**At1g16730 Uncharacterized protein At1g16730 in Arabidopsis thaliana**

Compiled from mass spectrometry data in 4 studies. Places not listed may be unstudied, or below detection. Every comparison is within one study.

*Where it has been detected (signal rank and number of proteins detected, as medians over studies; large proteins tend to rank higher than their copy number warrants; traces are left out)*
- dry seed	rank 880 of 2800 (1 study)

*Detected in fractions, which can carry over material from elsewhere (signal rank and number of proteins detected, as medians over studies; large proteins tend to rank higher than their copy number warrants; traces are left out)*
- germinating seed, heat-stable proteome	rank 120 of 490 (1 study)

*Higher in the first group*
- 12-day-old Arabidopsis thaliana seedlings | snap33-1 mutant vs wild type | 2.7× (n=3)

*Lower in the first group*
- whole seedlings of Arabidopsis thaliana Col-0 grown 3 days in the dark | 72 h white light vs 0 h (etiolated) | 2.4× (n=3)
- whole seedlings of Arabidopsis thaliana Col-0 grown 3 days in the dark | 96 h white light vs 0 h (etiolated) | 2.8× (n=3)